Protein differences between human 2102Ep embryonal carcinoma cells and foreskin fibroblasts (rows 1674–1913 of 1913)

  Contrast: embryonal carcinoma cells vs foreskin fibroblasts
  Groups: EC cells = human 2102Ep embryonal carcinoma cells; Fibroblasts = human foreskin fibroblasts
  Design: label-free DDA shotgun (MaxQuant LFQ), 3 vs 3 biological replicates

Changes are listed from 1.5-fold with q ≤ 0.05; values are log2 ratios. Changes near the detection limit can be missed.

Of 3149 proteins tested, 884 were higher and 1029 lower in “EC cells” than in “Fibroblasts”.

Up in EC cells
symbol	description	log2 ratio	consistent replicates
MRPL48	Large ribosomal subunit protein mL48	+0.8	3/3
TRIP10	Cdc42-interacting protein 4	+0.8	3/3
SSBP1	Single-stranded DNA-binding protein, mitochondrial	+0.8	3/3
SRSF1	Serine/arginine-rich splicing factor 1	+0.8	3/3
NOP56	Nucleolar protein 56	+0.8	3/3
CCAR2	Cell cycle and apoptosis regulator protein 2	+0.8	3/3
ADSS2	Adenylosuccinate synthetase isozyme 2	+0.8	3/3
XRCC6	X-ray repair cross-complementing protein 6	+0.8	3/3
NELFB	Negative elongation factor B	+0.8	3/3
GLS	Glutaminase kidney isoform, mitochondrial	+0.8	3/3
GFPT1	Glutamine--fructose-6-phosphate aminotransferase [isomerizing] 1	+0.8	3/3
LSM8	U6 snRNA-associated Sm-like protein LSm8	+0.8	3/3
LSM4	U6 snRNA-associated Sm-like protein LSm4	+0.8	3/3
NUP43	Nucleoporin Nup43	+0.8	3/3
ATPAF1	ATP synthase mitochondrial F1 complex assembly factor 1	+0.8	3/3
GPN1	GPN-loop GTPase 1	+0.7	3/3
SLC25A6	ADP/ATP translocase 3	+0.7	3/3
PSMD11	26S proteasome non-ATPase regulatory subunit 11	+0.7	3/3
UBE2D3/UBE2D2	Ubiquitin-conjugating enzyme E2 D3	+0.7	3/3
DNAJB1	DnaJ homolog subfamily B member 1	+0.7	3/3
NUP155	Nuclear pore complex protein Nup155	+0.7	3/3
SAP18	Histone deacetylase complex subunit SAP18	+0.7	3/3
GLRX3	Glutaredoxin-3	+0.7	3/3
THUMPD3	tRNA (guanine(6)-N(2))-methyltransferase THUMP3	+0.7	3/3
CNOT2	CCR4-NOT transcription complex subunit 2	+0.7	3/3
G3BP2	Ras GTPase-activating protein-binding protein 2	+0.7	3/3
RANGAP1	Ran GTPase-activating protein 1	+0.7	3/3
FUBP1	Far upstream element-binding protein 1	+0.7	3/3
UBE2K	Ubiquitin-conjugating enzyme E2 K	+0.7	3/3
SRSF10	Serine/arginine-rich splicing factor 10	+0.7	3/3
PSMB5	Proteasome subunit beta type-5	+0.7	3/3
TOMM40	Mitochondrial import receptor subunit TOM40 homolog	+0.7	3/3
SF1	Splicing factor 1	+0.7	3/3
GRB2	Growth factor receptor-bound protein 2	+0.7	3/3
GAPDH	Glyceraldehyde-3-phosphate dehydrogenase	+0.7	3/3
SHMT2	Serine hydroxymethyltransferase, mitochondrial	+0.7	3/3
AIMP2	Aminoacyl tRNA synthase complex-interacting multifunctional protein 2	+0.7	3/3
MAP1S	Microtubule-associated protein 1S	+0.7	3/3
GMPS	GMP synthase [glutamine-hydrolyzing]	+0.7	3/3
PPP1CC	Serine/threonine-protein phosphatase PP1-gamma catalytic subunit	+0.7	3/3
GSPT1	Eukaryotic peptide chain release factor GTP-binding subunit ERF3A	+0.7	3/3
APEX1	DNA repair nuclease/redox regulator APEX1	+0.7	3/3
IPO11	Importin-11	+0.7	3/3
ECPAS	Proteasome adapter and scaffold protein ECM29	+0.7	3/3
CCT6A	T-complex protein 1 subunit zeta	+0.7	3/3
CCT2	T-complex protein 1 subunit beta	+0.7	3/3
MATR3	Matrin-3	+0.7	3/3
CPD	Carboxypeptidase D	+0.7	3/3
ERH	Enhancer of rudimentary homolog	+0.7	3/3
SNRPA	U1 small nuclear ribonucleoprotein A	+0.7	3/3
HNRNPD	Heterogeneous nuclear ribonucleoprotein D0	+0.7	3/3
PLS3	Plastin-3	+0.7	3/3
DDX3Y	ATP-dependent RNA helicase DDX3Y	+0.7	3/3
HSPE1-MOB4	10 kDa heat shock protein, mitochondrial	+0.7	3/3
HMGB2	High mobility group protein B2	+0.7	3/3
XPO1	Exportin-1	+0.7	3/3
SUB1	Activated RNA polymerase II transcriptional coactivator p15	+0.7	3/3
METAP2	Methionine aminopeptidase 2	+0.7	3/3
SNRPG/SNRPGP15	Small nuclear ribonucleoprotein G	+0.7	3/3
RBM12B	RNA-binding protein 12B	+0.7	3/3
MTHFD1	C-1-tetrahydrofolate synthase, cytoplasmic	+0.7	3/3
KHDRBS1	KH domain-containing, RNA-binding, signal transduction-associated protein 1	+0.7	3/3
SAMHD1	Deoxynucleoside triphosphate triphosphohydrolase SAMHD1	+0.7	3/3
PABPC4	Polyadenylate-binding protein 4	+0.7	3/3
CCT7	T-complex protein 1 subunit eta	+0.7	3/3
ACTL6A	Actin-like protein 6A	+0.7	3/3
PLAA	Phospholipase A-2-activating protein	+0.6	3/3
PSMA5	Proteasome subunit alpha type-5	+0.6	3/3
PRDX2	Peroxiredoxin-2	+0.6	3/3
CTPS1	CTP synthase 1	+0.6	3/3
SFPQ	Splicing factor, proline- and glutamine-rich	+0.6	3/3
XRCC5	X-ray repair cross-complementing protein 5	+0.6	3/3
PRDX1	Peroxiredoxin-1	+0.6	3/3
CCT4	T-complex protein 1 subunit delta	+0.6	3/3
XPOT	Exportin-T	+0.6	3/3
RPS12	Small ribosomal subunit protein eS12	+0.6	3/3
NAA15	N-alpha-acetyltransferase 15, NatA auxiliary subunit	+0.6	3/3
SNRPF	Small nuclear ribonucleoprotein F	+0.6	3/3
RALY	RNA-binding protein Raly	+0.6	3/3
MARS1	Methionine--tRNA ligase, cytoplasmic	+0.6	3/3
CAND1	Cullin-associated NEDD8-dissociated protein 1	+0.6	3/3
DDT/DDTL	D-dopachrome decarboxylase	+0.6	3/3
DAZAP1	DAZ-associated protein 1	+0.6	3/3
ELOC	Elongin-C	+0.6	3/3
HNRNPH3	Heterogeneous nuclear ribonucleoprotein H3	+0.6	3/3
CGNL1	Cingulin-like protein 1	+0.6	3/3
RPS21	Small ribosomal subunit protein eS21	+0.6	3/3
AARS1	Alanine--tRNA ligase, cytoplasmic	+0.6	3/3
NUP58	Nucleoporin p58/p45	+0.6	3/3
HNRNPK	Heterogeneous nuclear ribonucleoprotein K	+0.6	3/3
PRKDC	DNA-dependent protein kinase catalytic subunit	+0.6	3/3
EIF3I	Eukaryotic translation initiation factor 3 subunit I	+0.6	3/3
TXNDC17	Thioredoxin domain-containing protein 17	+0.6	3/3
TIMM50	Mitochondrial import inner membrane translocase subunit TIM50	+0.6	3/3
HMOX2	Heme oxygenase 2	+0.6	3/3
DDX17	Probable ATP-dependent RNA helicase DDX17	+0.6	3/3
CCAR1	Cell division cycle and apoptosis regulator protein 1	+0.6	3/3
EIF2B1	Translation initiation factor eIF2B subunit alpha	+0.6	3/3

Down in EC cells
gene	description	log2 ratio	consistent replicates
UFL1	E3 UFM1-protein ligase 1	-0.9	3/3
SH3PXD2B	SH3 and PX domain-containing protein 2B	-0.9	3/3
CLTB	Clathrin light chain B	-0.9	3/3
PLCB3	1-phosphatidylinositol 4,5-bisphosphate phosphodiesterase beta-3	-0.9	3/3
RRAGC/RRAGD	Ras-related GTP-binding protein C	-0.9	3/3
GNS	N-acetylglucosamine-6-sulfatase	-0.9	3/3
MT-ATP8	ATP synthase F(0) complex subunit 8	-0.9	3/3
ADAM10	Disintegrin and metalloproteinase domain-containing protein 10	-0.9	2/2
MTPN	Myotrophin	-0.9	3/3
DHCR7	7-dehydrocholesterol reductase	-0.9	3/3
LAMB1	Laminin subunit beta-1	-0.9	3/3
LAMTOR3	Ragulator complex protein LAMTOR3	-0.9	3/3
NDUFV2	NADH dehydrogenase [ubiquinone] flavoprotein 2, mitochondrial	-0.9	3/3
EXOC6B	Exocyst complex component 6B	-0.9	3/3
NDUFV1	NADH dehydrogenase [ubiquinone] flavoprotein 1, mitochondrial	-0.9	3/3
CORO1B	Coronin-1B	-0.9	3/3
COX5B	Cytochrome c oxidase subunit 5B, mitochondrial	-0.9	3/3
CNN2	Calponin-2	-0.9	3/3
FDFT1	Squalene synthase	-0.9	3/3
GANAB	Neutral alpha-glucosidase AB	-0.9	3/3
WASF2	Actin-binding protein WASF2	-0.9	3/3
ACAT2	Acetyl-CoA acetyltransferase, cytosolic	-0.9	3/3
ACTN1	Alpha-actinin-1	-0.9	3/3
RCN1	Reticulocalbin-1	-0.9	3/3
DSTN	Destrin	-0.9	3/3
DHCR24	Delta(24)-sterol reductase	-0.9	3/3
RAB35	Ras-related protein Rab-35	-0.9	3/3
RAB5C	Ras-related protein Rab-5C	-0.9	3/3
BCS1L	Mitochondrial chaperone BCS1	-0.9	3/3
DNPEP	Aspartyl aminopeptidase	-0.8	3/3
ATOX1	Copper transport protein ATOX1	-0.8	3/3
ALDH1B1	Aldehyde dehydrogenase X, mitochondrial	-0.8	3/3
MTCH2	Mitochondrial carrier homolog 2	-0.8	3/3
ERLIN1	Erlin-1	-0.8	3/3
NDUFS5	NADH dehydrogenase [ubiquinone] iron-sulfur protein 5	-0.8	3/3
NAPA	Alpha-soluble NSF attachment protein	-0.8	3/3
STT3B	Dolichyl-diphosphooligosaccharide--protein glycosyltransferase subunit STT3B	-0.8	3/3
PHPT1	14 kDa phosphohistidine phosphatase	-0.8	3/3
TMOD3	Tropomodulin-3	-0.8	3/3
LAMTOR5	Ragulator complex protein LAMTOR5	-0.8	2/2
KTN1	Kinectin	-0.8	3/3
KIF5B	Kinesin-1 heavy chain	-0.8	3/3
HGS	Hepatocyte growth factor-regulated tyrosine kinase substrate	-0.8	3/3
HSD17B4	Peroxisomal multifunctional enzyme type 2	-0.8	3/3
IGF2R	Cation-independent mannose-6-phosphate receptor	-0.8	3/3
UNC45A	Protein unc-45 homolog A	-0.8	3/3
AP3D1	AP-3 complex subunit delta-1	-0.8	3/3
NDUFS1	NADH-ubiquinone oxidoreductase 75 kDa subunit, mitochondrial	-0.8	3/3
RAB1A	Ras-related protein Rab-1A	-0.8	3/3
ERP44	Endoplasmic reticulum resident protein 44	-0.8	3/3
NDUFS2	NADH dehydrogenase [ubiquinone] iron-sulfur protein 2, mitochondrial	-0.8	3/3
MSN	Moesin	-0.8	3/3
UBXN4	UBX domain-containing protein 4	-0.8	3/3
WASHC4	WASH complex subunit 4	-0.8	3/3
TMED10	Transmembrane emp24 domain-containing protein 10	-0.8	3/3
DLST	Dihydrolipoyllysine-residue succinyltransferase component of 2-oxoglutarate dehydrogenase complex, mitochondrial	-0.8	3/3
OPA1	Dynamin-like GTPase OPA1, mitochondrial	-0.8	3/3
ATP6V0D1	V-type proton ATPase subunit d 1	-0.8	3/3
HADHA	Trifunctional enzyme subunit alpha, mitochondrial	-0.8	3/3
RPN1	Dolichyl-diphosphooligosaccharide--protein glycosyltransferase subunit 1	-0.8	3/3
RBM3	RNA-binding protein 3	-0.8	3/3
DNAJC3	DnaJ homolog subfamily C member 3	-0.8	3/3
MT-CO2	Cytochrome c oxidase subunit 2	-0.8	3/3
ACTN4	Alpha-actinin-4	-0.8	3/3
RAB3B	Ras-related protein Rab-3B	-0.8	3/3
NDUFS3	NADH dehydrogenase [ubiquinone] iron-sulfur protein 3, mitochondrial	-0.8	3/3
PGM3	Phosphoacetylglucosamine mutase	-0.8	3/3
HDLBP	Vigilin	-0.8	3/3
MESD	LRP chaperone MESD	-0.8	3/3
LMAN2	Vesicular integral-membrane protein VIP36	-0.8	3/3
NT5C2	Cytosolic purine 5'-nucleotidase	-0.8	2/2
EPS8L2	Epidermal growth factor receptor kinase substrate 8-like protein 2	-0.8	3/3
CALR	Calreticulin	-0.8	3/3
NUMA1	Nuclear mitotic apparatus protein 1	-0.8	3/3
NDUFB9	NADH dehydrogenase [ubiquinone] 1 beta subcomplex subunit 9	-0.8	3/3
VPS41	Vacuolar protein sorting-associated protein 41 homolog	-0.8	2/2
RAB10	Ras-related protein Rab-10	-0.7	3/3
HNRNPUL2	Heterogeneous nuclear ribonucleoprotein U-like protein 2	-0.7	3/3
AP3B1	AP-3 complex subunit beta-1	-0.7	3/3
ERGIC3	Endoplasmic reticulum-Golgi intermediate compartment protein 3	-0.7	3/3
TST	Thiosulfate sulfurtransferase	-0.7	3/3
SERPINE2	Glia-derived nexin	-0.7	3/3
SCAMP4	Secretory carrier-associated membrane protein 4	-0.7	3/3
PTGR1	Prostaglandin reductase 1	-0.7	3/3
LAMTOR1	Ragulator complex protein LAMTOR1	-0.7	3/3
RAB9A	Ras-related protein Rab-9A	-0.7	3/3
TUBGCP2	Gamma-tubulin complex component 2	-0.7	3/3
COPG1	Coatomer subunit gamma-1	-0.7	3/3
CMPK1	UMP-CMP kinase	-0.7	3/3
PDXK	Pyridoxal kinase	-0.7	3/3
CDC42	Cell division control protein 42 homolog	-0.7	3/3
COX6B1	Cytochrome c oxidase subunit 6B1	-0.7	3/3
POFUT1	GDP-fucose protein O-fucosyltransferase 1	-0.7	3/3
RRAGA/RRAGB	Ras-related GTP-binding protein A	-0.7	3/3
MOB1A/MOB1B	MOB kinase activator 1A	-0.7	3/3
HERC4	Probable E3 ubiquitin-protein ligase HERC4	-0.7	3/3
ACP2	Lysosomal acid phosphatase	-0.7	3/3
VDAC3	Non-selective voltage-gated ion channel VDAC3	-0.7	3/3
ASS1	Argininosuccinate synthase	-0.7	3/3
RAB14	Ras-related protein Rab-14	-0.7	3/3
PAIP1	Polyadenylate-binding protein-interacting protein 1	-0.7	3/3
HDGF	Hepatoma-derived growth factor	-0.7	3/3
P4HA1	Prolyl 4-hydroxylase subunit alpha-1	-0.7	3/3
OGDH	2-oxoglutarate dehydrogenase complex component E1	-0.7	3/3
PDIA3	Protein disulfide-isomerase A3	-0.7	3/3
TWF2	Twinfilin-2	-0.7	3/3
RALA	Ras-related protein Ral-A	-0.7	3/3
ETFA	Electron transfer flavoprotein subunit alpha, mitochondrial	-0.7	3/3
NXN	Nucleoredoxin	-0.7	3/3
PKM	Pyruvate kinase PKM	-0.7	3/3
SPARC	SPARC	-0.7	3/3
TXNRD1	Thioredoxin reductase 1, cytoplasmic	-0.7	3/3
DCTN4	Dynactin subunit 4	-0.7	3/3
CZIB	CXXC motif containing zinc binding protein	-0.7	3/3
DYNLL1	Dynein light chain 1, cytoplasmic	-0.7	3/3
CTTN	Src substrate cortactin	-0.7	3/3
DYNLRB1/DYNLRB2	Dynein light chain roadblock-type 1	-0.7	3/3
CPOX	Oxygen-dependent coproporphyrinogen-III oxidase, mitochondrial	-0.7	3/3
GUK1	Guanylate kinase	-0.7	3/3
SPTBN1	Spectrin beta chain, non-erythrocytic 1	-0.7	3/3
KLC1	Kinesin light chain 1	-0.7	3/3
CAP2	Adenylyl cyclase-associated protein 2	-0.7	3/3
ATP6V1B2	V-type proton ATPase subunit B, brain isoform	-0.6	3/3
CAPZB	F-actin-capping protein subunit beta	-0.6	3/3
CUTA	Protein CutA	-0.6	3/3
ATP5MK	ATP synthase F(0) complex subunit k, mitochondrial	-0.6	3/3
MOGS	Mannosyl-oligosaccharide glucosidase	-0.6	3/3
SPCS2	Signal peptidase complex subunit 2	-0.6	3/3
VPS26A	Vacuolar protein sorting-associated protein 26A	-0.6	3/3
YWHAH	14-3-3 protein eta	-0.6	3/3
SPTAN1	Spectrin alpha chain, non-erythrocytic 1	-0.6	3/3
ATP6V1D	V-type proton ATPase subunit D	-0.6	3/3
DNAJB11	DnaJ homolog subfamily B member 11	-0.6	3/3
ACTG1	Actin, cytoplasmic 2	-0.6	3/3
PDCD6IP	Programmed cell death 6-interacting protein	-0.6	3/3
GRHPR	Glyoxylate reductase/hydroxypyruvate reductase	-0.6	3/3
COPA	Coatomer subunit alpha	-0.6	3/3
NDUFA8	NADH dehydrogenase [ubiquinone] 1 alpha subcomplex subunit 8	-0.6	3/3
SSR4	Translocon-associated protein subunit delta	-0.6	3/3
ALDH2	Aldehyde dehydrogenase, mitochondrial	-0.6	3/3
COPE	Coatomer subunit epsilon	-0.6	3/3
SEC61A1/SEC61A2	Protein transport protein Sec61 subunit alpha isoform 1	-0.6	3/3